== Schizosaccharomyces pombe SPAC56F8.03 – Eukaryotic translation initiation factor 5B [Q10251] ==

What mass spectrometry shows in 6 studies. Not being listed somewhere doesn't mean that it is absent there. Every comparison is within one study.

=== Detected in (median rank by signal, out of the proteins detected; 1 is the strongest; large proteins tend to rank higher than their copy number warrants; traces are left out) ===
cultured cells	rank 450 of 1800 (4 studies, 120 to 520)

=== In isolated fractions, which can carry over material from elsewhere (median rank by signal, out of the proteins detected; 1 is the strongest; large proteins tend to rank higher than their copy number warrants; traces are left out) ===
cultured cells, culture medium	rank 430 of 2800 (1 study)

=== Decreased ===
phosphate-free medium for 4 h vs before starvation — Schizosaccharomyces pombe whole-cell lysates — 1.5-fold
phosphate-free medium for 8 h vs before starvation — Schizosaccharomyces pombe whole-cell lysates — 1.6-fold
phosphate-free medium for 12 h vs before starvation — Schizosaccharomyces pombe whole-cell lysates — 1.8-fold
phosphate-free medium for 24 h vs before starvation — Schizosaccharomyces pombe whole-cell lysates — 2.1-fold